Mus musculus Immunoglobulin kappa chain variable 8-24 (Igkv8-24)

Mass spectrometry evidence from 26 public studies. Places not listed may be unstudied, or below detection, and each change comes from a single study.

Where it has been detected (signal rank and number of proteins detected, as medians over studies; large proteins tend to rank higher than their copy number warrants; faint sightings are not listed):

- blood plasma — no. 140 of 370 (6 studies, 110 to 260)
- blood plasma (Mus musculus with Candida albicans) — no. 160 of 450 (1 study)
- afferent mesenteric lymph — no. 200 of 330 (1 study)
- efferent mesenteric lymph — no. 220 of 350 (1 study)
- synovial fluid — no. 980 of 2000 (1 study)
- cerebrospinal fluid — no. 1100 of 1900 (3 studies, 560 to 1300)
- glomerulus — no. 2700 of 7400 (2 studies, 2500 to 2800)
- spleen — no. 2900 of 8300 (3 studies, 2900 to 3400)
- thoracic aorta — no. 3700 of 7900 (1 study)
- heart — no. 3200 of 6000 (3 studies, 2900 to 4100)
- intestine — no. 4300 of 8000 (1 study)
- kidney — no. 4000 of 6800 (1 study)
- liver — no. 4500 of 7800 (3 studies, 4300 to 5200)
- stomach — no. 4600 of 7700 (1 study)
- intestinal epithelial cells — no. 4800 of 7300 (1 study)

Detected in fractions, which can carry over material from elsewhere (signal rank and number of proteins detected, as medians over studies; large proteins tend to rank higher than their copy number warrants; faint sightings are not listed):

- blood plasma, extracellular vesicles — no. 440 of 1500 (1 study)

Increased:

- nephrin immunization vs PBS control [isolated glomeruli from kidneys of mice]: 2.1× (n=6)
- CDAHFD vs regular chow [liver of mice]: 1.7× (n=6)
- cerulein-induced acute pancreatitis vs sham [pancreas of mice]: 2.1× (n=6)

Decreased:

- pexidartinib (PLX3397) microglia depletion vs untreated control [cerebrospinal fluid of 3-month-old C57BL/6J mice]: 2.3× (n=9)